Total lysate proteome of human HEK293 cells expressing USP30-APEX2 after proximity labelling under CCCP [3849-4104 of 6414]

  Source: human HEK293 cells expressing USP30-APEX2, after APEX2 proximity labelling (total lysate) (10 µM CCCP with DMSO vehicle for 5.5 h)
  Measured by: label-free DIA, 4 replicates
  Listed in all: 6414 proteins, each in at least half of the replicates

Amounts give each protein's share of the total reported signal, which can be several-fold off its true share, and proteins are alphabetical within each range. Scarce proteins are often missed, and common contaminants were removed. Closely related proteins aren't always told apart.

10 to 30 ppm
  AACS
  ABHD12
  AIDA
  AIF1L
  ALG2
  ALG9
  AMDHD2
  AMFR
  AMOT
  AMZ2
  APAF1
  APOBEC3C
  APPL2
  ARFGEF2
  ARFIP2
  ARMC8
  AURKA
  B2M
  BAD
  BCR
  BORCS6
  BORCS7
  BSDC1
  C11orf54
  CASP8
  CC2D1B
  CCNT1
  CD99
  CDK16
  CDK6
  CDKAL1
  CEP41
  CEP76
  CERS6
  CFAP36
  CHD3
  CHD8
  CHTF18
  CIAO2A
  CIP2A
  CKS1B
  CNOT6L
  COA6
  COG4
  COG5
  COMTD1
  COQ3
  COX20
  CPNE8
  CRYZL1
  CSNK1G3
  CST3
  CTDSPL2
  CTNNAL1
  DCP2
  DCTN5
  DDAH2
  DDX11
  DDX28
  DNAJB12
  DNAJC1
  DNAJC21
  DNM1
  DOCK11
  DROSHA
  DSCC1
  DSN1
  DST
  DYNC2I1
  EED
  ELMO2
  EPM2AIP1
  ERBIN
  ERCC1
  ERCC2
  ERCC4
  ERI1
  ETFDH
  EXOC6
  FAM133B
  FAM169A
  FAR2
  GALK2
  GDPD1
  GFUS
  GOLGA5
  GPATCH8
  GPR89A/GPR89B
  GPSM1
  GTF2E1
  GTF2H2/GTF2H2C
  HACL1
  HAUS1
  HAUS4
  HEATR6
  HGH1
  HIP1R
  HOMER1
  IKBKG
  INTS10
  INTS11
  ITGA2
  ITPR2
  KIF14
  KIT
  L3MBTL2
  LAMTOR2
  LCMT2
  LIG4
  LONRF2
  LPCAT2
  LPCAT3
  LRCH2
  MAPT
  MCM10
  MERTK
  MEX3C
  MINDY3
  MOB2
  MRFAP1
  MRGBP
  MTARC2
  MTCL1
  NAF1
  NBN
  NCAPH2
  NCKIPSD
  NDE1
  NF2
  NMNAT1
  NOL11
  NR2C1
  NSUN4
  NT5C
  NT5C3A
  NUCB1
  NUDT16L1
  OR10T2/OR10X1
  OVCA2
  PANK2
  PC
  PCM1
  PCYT2
  PDCD2
  PDCL
  PDIA5
  PDK1
  PHF23
  PHF3
  PI4KA
  PI4KB
  PIAS2
  PIK3C2A
  PIK3R4
  PIP4P1
  POM121
  POMGNT2
  PPFIA1
  PPP2R2D
  PPP2R5C
  PPP6R2
  PRRC2B
  PTEN
  PTPN9
  RAB3D
  RACGAP1
  RAI14
  RALGAPB
  RAPH1
  RDH13
  REPIN1
  RFK
  RILPL1
  RIOK1
  RIOK2
  RLIG1
  RMI2
  RNF213
  ROR1
  RPF1
  RPP14
  RPS6KA1
  RPUSD2
  RRP36
  RUSF1
  SAMD4B
  SATB1
  SBNO1
  SDCCAG8
  SFT2D2
  SIL1
  SLC1A3
  SLC25A17
  SLC27A2
  SLC39A10
  SLIT2
  SNF8
  SNX15
  SNX17
  SNX18
  SPC24
  SPC25
  SPECC1L
  SRFBP1
  SRPK2
  STK3
  STX17
  STXBP2
  SUN2
  TACC3
  TAF9B
  TANC1
  TBC1D9B
  TBP
  TCEAL4
  TEAD1
  TERF2
  TFDP1
  THTPA
  TLK2
  TM9SF1
  TMEM209
  TNIK
  TOM1
  TONSL
  TOP3B
  TRIM27
  TTC13
  TTC38
  TTC5
  TTC9C
  TTI2
  UBR3
  USP19
  USP8
  UTP4
  UXT
  VPS33B
  VPS52
  VTI1A
  VTI1B
  WASF1
  WDR45B
  WDR54
  WDR73
  WDR76
  WFS1
  WIZ
  XIAP
  XPO4
  YIF1B
  YIPF6
  ZMIZ1
  ZNF579
  ZNF703
  ZZEF1